# Entamoeba histolytica Actophorin (ACTO)

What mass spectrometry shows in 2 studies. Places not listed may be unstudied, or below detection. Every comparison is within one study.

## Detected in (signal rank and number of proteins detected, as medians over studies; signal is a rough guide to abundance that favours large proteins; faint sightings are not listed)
cultured cells | rank 49 of 1800 (1 study)
3D intestinal model (Homo sapiens with Entamoeba histolytica) | rank 170 of 1200 (1 study)

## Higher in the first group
Entamoeba histolytica infection vs uninfected — 3D intestinal tissue model of human colon — quantified only in infected (n=3)